Title: pgt1 (Glutathione transporter 1) in Schizosaccharomyces pombe

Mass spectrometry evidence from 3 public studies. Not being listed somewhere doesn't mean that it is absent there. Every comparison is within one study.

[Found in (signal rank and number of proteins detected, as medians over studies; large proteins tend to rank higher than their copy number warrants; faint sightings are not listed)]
cultured cells | #2300 of 3600 (1 study)

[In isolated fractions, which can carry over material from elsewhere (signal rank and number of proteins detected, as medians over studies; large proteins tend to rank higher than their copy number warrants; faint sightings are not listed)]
cultured cells, culture medium | #670 of 2800 (1 study)

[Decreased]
phosphate-free medium for 8 h vs before starvation — Schizosaccharomyces pombe whole-cell lysates — 2.4×
phosphate-free medium for 12 h vs before starvation — Schizosaccharomyces pombe whole-cell lysates — 4.9×
phosphate-free medium for 24 h vs before starvation — Schizosaccharomyces pombe whole-cell lysates — 11×
phosphate starvation for 12 h vs phosphate-replete medium — culture medium of Schizosaccharomyces pombe cells grown in defined synthetic medium for 12 h — 2.1× (n=3)